## Effect of 14 h of the synthetic androgen R1881 on the proteome of hormone-deprived human VCaP cells

VCaP cells are an androgen-dependent human prostate cancer line with an amplified wild-type androgen receptor gene. After two days in hormone-deprived medium, the cells received 1 nM of the synthetic androgen R1881 or the DMSO vehicle for 14 hours. Whole-cell lysates were compared by label-free proteomics.

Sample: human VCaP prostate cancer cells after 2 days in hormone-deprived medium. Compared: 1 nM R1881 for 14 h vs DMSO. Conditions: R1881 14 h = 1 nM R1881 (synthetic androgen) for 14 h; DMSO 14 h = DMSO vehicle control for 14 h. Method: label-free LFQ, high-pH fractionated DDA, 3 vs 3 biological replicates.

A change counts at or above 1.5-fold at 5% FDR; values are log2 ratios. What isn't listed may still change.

Of 6895 proteins tested, 194 were higher and 58 lower in “R1881 14 h” than in “DMSO 14 h”.

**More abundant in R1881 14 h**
{"Gene name": "NCAPD3", "Log2 ratio": "+4.8"}
{"Gene name": "RDH10", "Log2 ratio": "+3.9"}
{"Gene name": "LIFR", "Log2 ratio": "+3.1"}
{"Gene name": "STEAP4", "Log2 ratio": "+2.9"}
{"Gene name": "SOX9", "Log2 ratio": "+2.6"}
{"Gene name": "LRIG1", "Log2 ratio": "+2.5"}
{"Gene name": "SPOCK1", "Log2 ratio": "+2.4"}
{"Gene name": "H2AC4/H2AC6/H2AC25", "Log2 ratio": "+2.2"}
{"Gene name": "FKBP5", "Log2 ratio": "+2.1"}
{"Gene name": "MME", "Log2 ratio": "+2.0"}
{"Gene name": "MICAL1", "Log2 ratio": "+1.9"}
{"Gene name": "LDLR", "Log2 ratio": "+1.8"}
{"Gene name": "B2M", "Log2 ratio": "+1.8"}
{"Gene name": "CDC42EP3", "Log2 ratio": "+1.8"}
{"Gene name": "NECTIN3", "Log2 ratio": "+1.8"}
{"Gene name": "SLC26A2", "Log2 ratio": "+1.7"}
{"Gene name": "MAP1B", "Log2 ratio": "+1.7"}
{"Gene name": "SPDEF", "Log2 ratio": "+1.7"}
{"Gene name": "ELL2", "Log2 ratio": "+1.7"}
{"Gene name": "GPT2", "Log2 ratio": "+1.7"}
{"Gene name": "USP33", "Log2 ratio": "+1.6"}
{"Gene name": "TOB1", "Log2 ratio": "+1.6"}
{"Gene name": "AZGP1", "Log2 ratio": "+1.6"}
{"Gene name": "TMCC3", "Log2 ratio": "+1.6"}
{"Gene name": "LAMB2", "Log2 ratio": "+1.6"}
{"Gene name": "OTUD7B", "Log2 ratio": "+1.6"}
{"Gene name": "FAM83F", "Log2 ratio": "+1.6"}
{"Gene name": "PCDH1", "Log2 ratio": "+1.6"}
{"Gene name": "SDK1", "Log2 ratio": "+1.5"}
{"Gene name": "NEBL", "Log2 ratio": "+1.5"}
{"Gene name": "TAX1BP1", "Log2 ratio": "+1.5"}
{"Gene name": "ACAD8", "Log2 ratio": "+1.5"}
{"Gene name": "ACSL3", "Log2 ratio": "+1.5"}
{"Gene name": "DYNLL2", "Log2 ratio": "+1.5"}
{"Gene name": "SMOC2", "Log2 ratio": "+1.4"}
{"Gene name": "TMPRSS2", "Log2 ratio": "+1.4"}
{"Gene name": "KLK3", "Log2 ratio": "+1.4"}
{"Gene name": "ATP7B", "Log2 ratio": "+1.4"}
{"Gene name": "AGR2", "Log2 ratio": "+1.4"}
{"Gene name": "SHROOM3", "Log2 ratio": "+1.4"}
{"Gene name": "TCAF1", "Log2 ratio": "+1.4"}
{"Gene name": "MSMO1", "Log2 ratio": "+1.3"}
{"Gene name": "HK2", "Log2 ratio": "+1.3"}
{"Gene name": "KCTD3", "Log2 ratio": "+1.3"}
{"Gene name": "TSC22D1", "Log2 ratio": "+1.3"}
{"Gene name": "NARF", "Log2 ratio": "+1.3"}
{"Gene name": "ENSP00000450724.1", "Log2 ratio": "+1.3"}
{"Gene name": "OAT", "Log2 ratio": "+1.3"}
{"Gene name": "SKIL", "Log2 ratio": "+1.2"}
{"Gene name": "CHKA", "Log2 ratio": "+1.2"}
{"Gene name": "NEU1", "Log2 ratio": "+1.2"}
{"Gene name": "TSPYL1", "Log2 ratio": "+1.2"}
{"Gene name": "FDFT1", "Log2 ratio": "+1.2"}
{"Gene name": "SORT1", "Log2 ratio": "+1.2"}
{"Gene name": "YIPF1", "Log2 ratio": "+1.2"}
{"Gene name": "GABARAPL2", "Log2 ratio": "+1.2"}
{"Gene name": "HERPUD1", "Log2 ratio": "+1.2"}
{"Gene name": "SEC24D", "Log2 ratio": "+1.1"}
{"Gene name": "MBOAT2", "Log2 ratio": "+1.1"}
{"Gene name": "PIK3AP1", "Log2 ratio": "+1.1"}
{"Gene name": "HMGCS1", "Log2 ratio": "+1.1"}
{"Gene name": "VCL", "Log2 ratio": "+1.1"}
{"Gene name": "ZFAND5", "Log2 ratio": "+1.1"}
{"Gene name": "PACSIN1", "Log2 ratio": "+1.1"}
{"Gene name": "PTOV1", "Log2 ratio": "+1.1"}
{"Gene name": "CRELD2", "Log2 ratio": "+1.1"}
{"Gene name": "HMGXB3", "Log2 ratio": "+1.0"}
{"Gene name": "HMG20B", "Log2 ratio": "+1.0"}
{"Gene name": "THYN1", "Log2 ratio": "+1.0"}
{"Gene name": "CYBC1", "Log2 ratio": "+1.0"}
{"Gene name": "MGAT1", "Log2 ratio": "+1.0"}
{"Gene name": "RAB27A", "Log2 ratio": "+1.0"}
{"Gene name": "FGD4", "Log2 ratio": "+1.0"}
{"Gene name": "CARMIL1", "Log2 ratio": "+1.0"}
{"Gene name": "ANXA2", "Log2 ratio": "+1.0"}
{"Gene name": "IDI1", "Log2 ratio": "+1.0"}
{"Gene name": "GPAT4", "Log2 ratio": "+1.0"}
{"Gene name": "EGFR", "Log2 ratio": "+1.0"}
{"Gene name": "BMPR1B", "Log2 ratio": "+1.0"}
{"Gene name": "ADAM15", "Log2 ratio": "+1.0"}
{"Gene name": "SLC22A5", "Log2 ratio": "+1.0"}
{"Gene name": "ERF", "Log2 ratio": "+0.9"}
{"Gene name": "SLC4A2", "Log2 ratio": "+0.9"}
{"Gene name": "OTULINL", "Log2 ratio": "+0.9"}
{"Gene name": "ANKMY2", "Log2 ratio": "+0.9"}
{"Gene name": "DNAJC3", "Log2 ratio": "+0.9"}
{"Gene name": "NKX3-1", "Log2 ratio": "+0.9"}
{"Gene name": "GREB1", "Log2 ratio": "+0.9"}
{"Gene name": "HPGD", "Log2 ratio": "+0.9"}
{"Gene name": "MAP3K6", "Log2 ratio": "+0.9"}
{"Gene name": "TP53I11", "Log2 ratio": "+0.9"}
{"Gene name": "SLC1A4", "Log2 ratio": "+0.9"}
{"Gene name": "CST3", "Log2 ratio": "+0.9"}
{"Gene name": "SNAP91", "Log2 ratio": "+0.9"}
{"Gene name": "NECTIN2", "Log2 ratio": "+0.9"}
{"Gene name": "LGMN", "Log2 ratio": "+0.9"}
{"Gene name": "DHCR24", "Log2 ratio": "+0.9"}
{"Gene name": "SMIM26", "Log2 ratio": "+0.9"}
{"Gene name": "PPL", "Log2 ratio": "+0.9"}
{"Gene name": "LNX1", "Log2 ratio": "+0.9"}
{"Gene name": "RHPN2", "Log2 ratio": "+0.9"}
{"Gene name": "CDYL2", "Log2 ratio": "+0.9"}
{"Gene name": "LRRFIP2", "Log2 ratio": "+0.9"}
{"Gene name": "RHOBTB3", "Log2 ratio": "+0.9"}
{"Gene name": "LMO7", "Log2 ratio": "+0.9"}
{"Gene name": "ZNF217", "Log2 ratio": "+0.9"}
{"Gene name": "SQSTM1", "Log2 ratio": "+0.9"}
{"Gene name": "ECD", "Log2 ratio": "+0.9"}
{"Gene name": "HOMER2", "Log2 ratio": "+0.9"}
{"Gene name": "GIPC1", "Log2 ratio": "+0.8"}
{"Gene name": "PEX13", "Log2 ratio": "+0.8"}
{"Gene name": "SMARCA1", "Log2 ratio": "+0.8"}
{"Gene name": "CBLL1", "Log2 ratio": "+0.8"}
{"Gene name": "MAP7D1", "Log2 ratio": "+0.8"}
{"Gene name": "FASN", "Log2 ratio": "+0.8"}
{"Gene name": "PDCD4", "Log2 ratio": "+0.8"}
{"Gene name": "CORO1B", "Log2 ratio": "+0.8"}
{"Gene name": "CXADR", "Log2 ratio": "+0.8"}
{"Gene name": "PPP1CB", "Log2 ratio": "+0.8"}
{"Gene name": "CYP2U1", "Log2 ratio": "+0.8"}
{"Gene name": "MIER3", "Log2 ratio": "+0.8"}
{"Gene name": "ERG", "Log2 ratio": "+0.8"}
{"Gene name": "PRKCZ", "Log2 ratio": "+0.8"}
{"Gene name": "PHLDB3", "Log2 ratio": "+0.8"}
{"Gene name": "GNE", "Log2 ratio": "+0.8"}
{"Gene name": "TUT7", "Log2 ratio": "+0.8"}
{"Gene name": "GALNT1", "Log2 ratio": "+0.8"}
{"Gene name": "NSDHL", "Log2 ratio": "+0.8"}
{"Gene name": "MORF4L2", "Log2 ratio": "+0.8"}
{"Gene name": "SEC23B", "Log2 ratio": "+0.8"}
{"Gene name": "SELENOS", "Log2 ratio": "+0.8"}
{"Gene name": "TRIM11", "Log2 ratio": "+0.8"}
{"Gene name": "FOXO3", "Log2 ratio": "+0.7"}
{"Gene name": "SELENOI", "Log2 ratio": "+0.7"}
{"Gene name": "UGCG", "Log2 ratio": "+0.7"}
{"Gene name": "RBM47", "Log2 ratio": "+0.7"}
{"Gene name": "ACOX1", "Log2 ratio": "+0.7"}
{"Gene name": "PHF6", "Log2 ratio": "+0.7"}
{"Gene name": "USP54", "Log2 ratio": "+0.7"}
{"Gene name": "GFPT1", "Log2 ratio": "+0.7"}
{"Gene name": "WBP2", "Log2 ratio": "+0.7"}
{"Gene name": "TRPC4AP", "Log2 ratio": "+0.7"}
{"Gene name": "NDRG1", "Log2 ratio": "+0.7"}
{"Gene name": "RABAC1", "Log2 ratio": "+0.7"}
{"Gene name": "SASH1", "Log2 ratio": "+0.7"}
{"Gene name": "CKAP2", "Log2 ratio": "+0.7"}
{"Gene name": "DNAJB12", "Log2 ratio": "+0.7"}
{"Gene name": "CREB3L4", "Log2 ratio": "+0.7"}
{"Gene name": "MALT1", "Log2 ratio": "+0.7"}
{"Gene name": "ZBTB1", "Log2 ratio": "+0.7"}
{"Gene name": "SQLE", "Log2 ratio": "+0.7"}
{"Gene name": "SEC14L2", "Log2 ratio": "+0.7"}
{"Gene name": "DYNLL1", "Log2 ratio": "+0.7"}
{"Gene name": "GSE1", "Log2 ratio": "+0.7"}
{"Gene name": "SEC14L1", "Log2 ratio": "+0.7"}
{"Gene name": "RRBP1", "Log2 ratio": "+0.7"}
{"Gene name": "PACS1", "Log2 ratio": "+0.7"}
{"Gene name": "RAB1B", "Log2 ratio": "+0.7"}
{"Gene name": "KRT19", "Log2 ratio": "+0.7"}
{"Gene name": "KLK2", "Log2 ratio": "+0.7"}
{"Gene name": "RBIS", "Log2 ratio": "+0.7"}
{"Gene name": "AFTPH", "Log2 ratio": "+0.7"}
{"Gene name": "LARP4", "Log2 ratio": "+0.7"}
{"Gene name": "EGLN1", "Log2 ratio": "+0.7"}
{"Gene name": "CD63", "Log2 ratio": "+0.7"}
{"Gene name": "NPC2", "Log2 ratio": "+0.7"}
{"Gene name": "PTPN9", "Log2 ratio": "+0.7"}
{"Gene name": "SSR4", "Log2 ratio": "+0.6"}
{"Gene name": "GNB2", "Log2 ratio": "+0.6"}
{"Gene name": "PEA15", "Log2 ratio": "+0.6"}
{"Gene name": "HSPA13", "Log2 ratio": "+0.6"}
{"Gene name": "ZSWIM8", "Log2 ratio": "+0.6"}
{"Gene name": "MPZL1", "Log2 ratio": "+0.6"}
{"Gene name": "TMF1", "Log2 ratio": "+0.6"}
{"Gene name": "SAPCD2", "Log2 ratio": "+0.6"}
{"Gene name": "COBL", "Log2 ratio": "+0.6"}
{"Gene name": "ELL", "Log2 ratio": "+0.6"}
{"Gene name": "SYNRG", "Log2 ratio": "+0.6"}
{"Gene name": "PIAS1", "Log2 ratio": "+0.6"}
{"Gene name": "RAC3", "Log2 ratio": "+0.6"}
{"Gene name": "RPL22", "Log2 ratio": "+0.6"}
{"Gene name": "REEP5", "Log2 ratio": "+0.6"}
{"Gene name": "ARFGAP3", "Log2 ratio": "+0.6"}
{"Gene name": "ASMTL", "Log2 ratio": "+0.6"}
{"Gene name": "SRPRA", "Log2 ratio": "+0.6"}
{"Gene name": "KRT8", "Log2 ratio": "+0.6"}
{"Gene name": "PFKFB2", "Log2 ratio": "+0.6"}
{"Gene name": "PDZRN3", "Log2 ratio": "+0.6"}
{"Gene name": "TPT1", "Log2 ratio": "+0.6"}
{"Gene name": "G3BP2", "Log2 ratio": "+0.6"}
{"Gene name": "TCEAL3/TCEAL5", "Log2 ratio": "+0.6"}
{"Gene name": "MRFAP1", "Log2 ratio": "+0.6"}
{"Gene name": "SMS", "Log2 ratio": "+0.6"}
{"Gene name": "MAN2A1", "Log2 ratio": "+0.6"}

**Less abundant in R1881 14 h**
{"Symbol": "IGFBP3", "Log2 ratio": -2.6}
{"Symbol": "IGFBP2", "Log2 ratio": -1.8}
{"Symbol": "NTHL1", "Log2 ratio": -1.8}
{"Symbol": "EXPH5", "Log2 ratio": -1.5}
{"Symbol": "NPY", "Log2 ratio": -1.4}
{"Symbol": "SESN3", "Log2 ratio": -1.4}
{"Symbol": "FBLN2", "Log2 ratio": -1.2}
{"Symbol": "ZNF503", "Log2 ratio": -1.2}
{"Symbol": "TFAP4", "Log2 ratio": -1.1}
{"Symbol": "ENSP00000480676.1", "Log2 ratio": -1.1}
{"Symbol": "CBX6", "Log2 ratio": -1.0}
{"Symbol": "ZNF483", "Log2 ratio": -1.0}
{"Symbol": "PODXL2", "Log2 ratio": -1.0}
{"Symbol": "ITM2A", "Log2 ratio": -1.0}
{"Symbol": "AR", "Log2 ratio": -1.0}
{"Symbol": "FBRSL1", "Log2 ratio": -1.0}
{"Symbol": "PRKAR1B", "Log2 ratio": -0.9}
{"Symbol": "MACIR", "Log2 ratio": -0.9}
{"Symbol": "COX20", "Log2 ratio": -0.9}
{"Symbol": "HBP1", "Log2 ratio": -0.8}
{"Symbol": "GLRX5", "Log2 ratio": -0.8}
{"Symbol": "SLC4A4", "Log2 ratio": -0.8}
{"Symbol": "NEIL2", "Log2 ratio": -0.8}
{"Symbol": "SDHAF4", "Log2 ratio": -0.8}
{"Symbol": "SORL1", "Log2 ratio": -0.8}
{"Symbol": "GATA2", "Log2 ratio": -0.8}
{"Symbol": "NUDT8", "Log2 ratio": -0.8}
{"Symbol": "ENOX1", "Log2 ratio": -0.8}
{"Symbol": "COLEC12", "Log2 ratio": -0.8}
{"Symbol": "GNL3", "Log2 ratio": -0.8}
{"Symbol": "NEDD9", "Log2 ratio": -0.7}
{"Symbol": "HPCAL1/HPCA", "Log2 ratio": -0.7}
{"Symbol": "KIAA1586", "Log2 ratio": -0.7}
{"Symbol": "TIMELESS", "Log2 ratio": -0.7}
{"Symbol": "EXOSC9", "Log2 ratio": -0.7}
{"Symbol": "BLOC1S4", "Log2 ratio": -0.7}
{"Symbol": "ZNF512", "Log2 ratio": -0.7}
{"Symbol": "MTA3", "Log2 ratio": -0.7}
{"Symbol": "RASAL2", "Log2 ratio": -0.7}
{"Symbol": "NDC80", "Log2 ratio": -0.7}
{"Symbol": "FAM117B", "Log2 ratio": -0.7}
{"Symbol": "DGAT1", "Log2 ratio": -0.7}
{"Symbol": "TMEM11", "Log2 ratio": -0.7}
{"Symbol": "HOXB13", "Log2 ratio": -0.7}
{"Symbol": "SLC46A1", "Log2 ratio": -0.6}
{"Symbol": "FSAF1", "Log2 ratio": -0.6}
{"Symbol": "TDRD1", "Log2 ratio": -0.6}
{"Symbol": "ZFP36L2", "Log2 ratio": -0.6}
{"Symbol": "CABLES1", "Log2 ratio": -0.6}
{"Symbol": "UGT8", "Log2 ratio": -0.6}
{"Symbol": "TMEM45B", "Log2 ratio": -0.6}
{"Symbol": "AFF1", "Log2 ratio": -0.6}
{"Symbol": "HPN", "Log2 ratio": -0.6}
{"Symbol": "VEZF1", "Log2 ratio": -0.6}
{"Symbol": "PUS10", "Log2 ratio": -0.6}
{"Symbol": "IFRD1", "Log2 ratio": -0.6}
{"Symbol": "METTL5", "Log2 ratio": -0.6}
{"Symbol": "TRUB2", "Log2 ratio": -0.6}

Established androgen receptor targets rise, including FKBP5, STEAP4, SPDEF, ELL2, MME and the LDL receptor. The androgen receptor protein itself falls, in line with the known negative feedback of androgen on its own receptor. IGFBP3 and IGFBP2 are among the most strongly reduced proteins.